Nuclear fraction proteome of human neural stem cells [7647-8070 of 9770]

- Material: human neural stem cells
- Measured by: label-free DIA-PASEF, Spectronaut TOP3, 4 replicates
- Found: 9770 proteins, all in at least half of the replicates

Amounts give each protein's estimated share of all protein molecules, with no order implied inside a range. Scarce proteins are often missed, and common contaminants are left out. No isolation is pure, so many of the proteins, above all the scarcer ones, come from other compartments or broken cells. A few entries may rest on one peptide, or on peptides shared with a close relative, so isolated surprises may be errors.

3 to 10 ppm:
Gene,Accession
AACS,Q86V21
ABCA1,O95477
ABHD4,Q8TB40
ACAD10,Q6JQN1
ACOX3,O15254
ACSF3,Q4G176
AEBP1,Q8IUX7
AKTIP,Q9H8T0
AMER1,Q5JTC6
AP3M2,P53677
AP4E1,Q9UPM8
APAF1,O14727
ASDURF,L0R819
ATG16L1,Q676U5
ATG4C,Q96DT6
ATP6V1G2,O95670
ATP9B,O43861
ATPAF2,Q8N5M1
ATR,Q13535
AVL9,Q8NBF6
B2M,P61769
B3GNT2,Q9NY97
B4GALT3,O60512
BACH2,Q9BYV9
BCL10,O95999
BCL2L11,O43521
BECN1,Q14457
BGN,P21810
BICD1,Q96G01
BIRC6,Q9NR09
BLTP2,Q14667
BMERB1,Q96MC5
BNIP3L,O60238
BOC,Q9BWV1
BORCS6,Q96GS4
BSDC1,Q9NW68
C2CD2L,O14523
C2CD3,Q4AC94
C2orf76,Q3KRA6
CAB39L,Q9H9S4
CAMKK2,Q96RR4
CASP9,P55211
CASTOR2,A6NHX0
CBARP,Q8N350
CCDC14,Q49A88
CCDC150,Q8NCX0
CCPG1,Q9ULG6
CDC14B,O60729
CDH10,Q9Y6N8
CDK14,O94921
CDT1,Q9H211
CEBPB,P17676
CEP112,Q8N8E3
CEP128,Q6ZU80
CERK,Q8TCT0
CES2,O00748
CHAC2,Q8WUX2
CHKB,Q9Y259
CHST12,Q9NRB3
CLIC6,Q96NY7
CLN3,Q13286
CNTN1,Q12860
CNTNAP2,Q9UHC6
CNTRL,Q7Z7A1
COG1,Q8WTW3
COL1A1,P02452
COPS9,Q8WXC6
COQ5,Q5HYK3
COQ6,Q9Y2Z9
COQ8B,Q96D53
CPT1C,Q8TCG5
CRELD2,Q6UXH1
CRTC1,Q6UUV9
CRTC3,Q6UUV7
CRY2,Q49AN0
CTDSP2,O14595
CXorf38,Q8TB03
CYB5R4,Q7L1T6
CYP7B1,O75881
CYTH3,O43739
DDX11,Q96FC9
DESI1,Q6ICB0
DET1,Q7L5Y6
DGKA,P23743
DHRSX,Q8N5I4
DIAPH2,O60879
DIPK1B,Q5VUD6
DISP1,Q96F81
DLG4,P78352
DOLPP1,Q86YN1
DPH5,Q9H2P9
DPH6,Q7L8W6
DUS1L,Q6P1R4
EAF1,Q96JC9
EFCAB7,A8K855
EHD3,Q9NZN3
ELK1,P19419
ELOVL2,Q9NXB9
ELP4,Q96EB1
EME1,Q96AY2
EML2,O95834
ENKD1,Q9H0I2
ENTR1,Q96C92
EPPK1,P58107
ESRRA,P11474
ETNK1,Q9HBU6
FAM111A,Q96PZ2
FAM117B,Q6P1L5
FAM131B,Q86XD5
FAM13A,O94988
FAM219B,Q5XKK7
FAM83H,Q6ZRV2
FANCC,Q00597
FARS2,O95363
FASTKD5,Q7L8L6
FBRS,Q9HAH7
FBXO42,Q6P3S6
FHDC1,Q9C0D6
FIGNL2,A6NMB9
FKBP11,Q9NYL4
FLCN,Q8NFG4
FNDC10,F2Z333
FNTB,P49356
FPGT,O14772
FRMD6,Q96NE9
FSD1L,Q9BXM9
GAB2,Q9UQC2
GEMIN6,Q8WXD5
GFER,P55789
GGA3,Q9NZ52
GHDC,Q8N2G8
GPATCH3,Q96I76
GPCPD1,Q9NPB8
GPR108,Q9NPR9
GRPEL2,Q8TAA5
GSE1,Q14687
HELB,Q8NG08
HERPUD2,Q9BSE4
HHAT,Q5VTY9
HIPK1,Q86Z02
HIVEP1,P15822
HSPA12A,O43301
HUS1,O60921
IAH1,Q2TAA2
ICAM1,P05362
IDH3A,P50213
IDH3G,P51553
IFT46,Q9NQC8
IFT52,Q9Y366
IFT70B,Q8N4P2
IGSF21,Q96ID5
IKBKG,Q9Y6K9
IMMP2L,Q96T52
INPP5E,Q9NRR6
INPP5F,Q9Y2H2
JAK1,P23458
KANK4,Q5T7N3
KDM4C,Q9H3R0
KLC4,Q9NSK0
KLHDC2,Q9Y2U9
KMT2E,Q8IZD2
KPNA5,O15131
KPTN,Q9Y664
KTI12,Q96EK9
LAMTOR5,O43504
LCA5,Q86VQ0
LDB2,O43679
LDLRAD3,Q86YD5
LGALS3,P17931
LGSN,Q5TDP6
LOXL1,Q08397
LPAR1,Q92633
LRFN4,Q6PJG9
LRRC3,Q9BY71
LRRC42,Q9Y546
LZTS3,O60299
MACROD2,A1Z1Q3
MAOA,P21397
MAPKAP1,Q9BPZ7
MAST1,Q9Y2H9
MCRIP1,C9JLW8
MED9,Q9NWA0
MEX3C,Q5U5Q3
MFHAS1,Q9Y4C4
MFSD8,Q8NHS3
MFSD9,Q8NBP5
MICALL2,Q8IY33
MIDN,Q504T8
MINDY4,Q4G0A6
MITF,O75030
MOB3A,Q96BX8
MOB3B,Q86TA1
MRM1,Q6IN84
MROH2A,A6NES4
MRPS33,Q9Y291
MSRA,Q9UJ68
MTERF4,Q7Z6M4
MTMR10,Q9NXD2
MTRF1L,Q9UGC7
MXI1,P50539
MXRA5,Q9NR99
MYH2,Q9UKX2
MYO5B,Q9ULV0
MYO5C,Q9NQX4
NABP1,Q96AH0
NAPB,Q9H115
NAXD,Q8IW45
NCCRP1,Q6ZVX7
NCOA7,Q8NI08
NDRG2,Q9UN36
NDUFC1,O43677
NMRAL1,Q9HBL8
NPHP3,Q7Z494
NPTXR,O95502
NRP2,O60462
NTM,Q9P121
NTN4,Q9HB63
NTRK3,Q16288
NUBP2,Q9Y5Y2
NUDT2,P50583
OLFM1,Q99784
OLFM2,O95897
P2RX4,Q99571
P4HTM,Q9NXG6
PABPC5,Q96DU9
PAK5,Q9P286
PALD1,Q9ULE6
PAQR4,Q8N4S7
PATJ,Q8NI35
PCNX1,Q96RV3
PHF13,Q86YI8
PHYHIPL,Q96FC7
PI4K2B,Q8TCG2
PIK3CA,P42336
PIK3R2,O00459
PLA2G3,Q9NZ20
PLTP,P55058
POLR2I,P36954
POMGNT1,Q8WZA1
POTEKP,Q9BYX7
PPL,O60437
PPP1R3D,O95685
PPP4R3B,Q5MIZ7
PRKCQ,Q04759
PRKX,P51817
PRRX2,Q99811
PTEN,P60484
PTGR3,Q8N4Q0
PTPN14,Q15678
PTPN21,Q16825
PTPN4,P29074
PUS3,Q9BZE2
R3HCC1L,Q7Z5L2
RAB28,P51157
RAB33A,Q14088
RAB43,Q86YS6
RABIF,P47224
RAD52,P43351
RAX,Q9Y2V3
RBBP9,O75884
RBFA,Q8N0V3
RBM47,A0AV96
RCBTB1,Q8NDN9
RECK,O95980
REL,Q04864
REXO2,Q9Y3B8
RFK,Q969G6
RIC8B,Q9NVN3
RIPK1,Q13546
RMDN2,Q96LZ7
RNF115,Q9Y4L5
RNF149,Q8NC42
RPAP1,Q9BWH6
RPGRIP1L,Q68CZ1
RRAGA,Q7L523
RTN4IP1,Q8WWV3
S100PBP,Q96BU1
SCAND3,Q6R2W3
SCLT1,Q96NL6
SCRN2,Q96FV2
SCRN3,Q0VDG4
SEMA5B,Q9P283
SEMA6A,Q9H2E6
SEPSECS,Q9HD40
SERPINB7,O75635
SERPING1,P05155
SESN2,P58004
SESTD1,Q86VW0
SFMBT2,Q5VUG0
SFR1,Q86XK3
SFXN5,Q8TD22
SHARPIN,Q9H0F6
SHB,Q15464
SLBP,Q14493
SLC16A7,O60669
SLC1A1,P43005
SLC25A25,Q6KCM7
SLC27A3,Q5K4L6
SLC29A4,Q7RTT9
SLC35A3,Q9Y2D2
SLC66A2,Q8N2U9
SLCO3A1,Q9UIG8
SLF2,Q8IX21
SMO,Q99835
SNAPC3,Q92966
SNRNP25,Q9BV90
SNX19,Q92543
SNX24,Q9Y343
SNX30,Q5VWJ9
SPATA13,Q96N96
SPG11,Q96JI7
SPIRE1,Q08AE8
SPOCK1,Q08629
SPON1,Q9HCB6
ST3GAL2,Q16842
ST6GALNAC5,Q9BVH7
ST7,Q9NRC1
ST8SIA2,Q92186
STK39,Q9UEW8
STN1,Q9H668
SWT1,Q5T5J6
SYT6,Q5T7P8
TAF1B,Q53T94
TANC1,Q9C0D5
TBC1D17,Q9HA65
TBC1D22B,Q9NU19
TEDC1,Q86SX3
TENM1,Q9UKZ4
TIMP2,P16035
TLE1,Q04724
TM2D3,Q9BRN9
TMCO6,Q96DC7
TMEM104,Q8NE00
TMEM131L,A2VDJ0
TMEM134,Q9H6X4
TMEM185B,Q9H7F4
TMTC2,Q8N394
TNKS,O95271
TNPO2,O14787
TOPORS,Q9NS56
TRAF3,Q13114
TRAF7,Q6Q0C0
TRAK1,Q9UPV9
TRAPPC1,Q9Y5R8
TRAPPC14,Q8WVR3
TRAPPC6B,Q86SZ2
TRIM11,Q96F44
TRIM21,P19474
TSPYL2,Q9H2G4
TSR3,Q9UJK0
TTC27,Q6P3X3
TTPAL,Q9BTX7
TTYH2,Q9BSA4
TUB,P50607
TXNDC9,O14530
TXNRD2,Q9NNW7
UBAC1,Q9BSL1
UBASH3B,Q8TF42
UBE2W,Q96B02
UBIAD1,Q9Y5Z9
UNC5D,Q6UXZ4
UNC93B1,Q9H1C4
USP21,Q9UK80
USP31,Q70CQ4
USP40,Q9NVE5
USP46,P62068
USP8,P40818
USP9Y,O00507
UTP14C,Q5TAP6
VASH1,Q7L8A9
VCAM1,P19320
VCPIP1,Q96JH7
VPS8,Q8N3P4
WDR45,Q9Y484
WDR5B,Q86VZ2
WFIKKN1,Q96NZ8
WNK2,Q9Y3S1
WNK3,Q9BYP7
WNT7B,P56706
XPO6,Q96QU8
ZBTB22,O15209
ZBTB3,Q9H5J0
ZC3H3,Q8IXZ2
ZDHHC15,Q96MV8
ZFAND3,Q9H8U3
ZHX3,Q9H4I2
ZKSCAN3,Q9BRR0
ZMAT5,Q9UDW3
ZMYM6,O95789
ZNF12,P17014
ZNF160,Q9HCG1
ZNF184,Q99676
ZNF205,O95201
ZNF236,Q9UL36
ZNF263,O14978
ZNF264,O43296
ZNF276,Q8N554
ZNF277,Q9NRM2
ZNF286A,Q9HBT8
ZNF317,Q96PQ6
ZNF322,Q6U7Q0
ZNF330,Q9Y3S2
ZNF35,P13682
ZNF391,Q9UJN7
ZNF41,P51814
ZNF410,Q86VK4
ZNF43,P17038
ZNF468,Q5VIY5
ZNF536,O15090
ZNF589,Q86UQ0
ZNF614,Q8N883
ZNF616,Q08AN1
ZNF622,Q969S3
ZNF655,Q8N720
ZNF689,Q96CS4
ZNF69,Q9UC07
ZNF711,Q9Y462
ZNF724,A8MTY0
ZNF775,Q96BV0
ZNF821,O75541
ZNFX1,Q9P2E3
ZNRD2,O60232
ZNRF1,Q8ND25
ZSWIM3,Q96MP5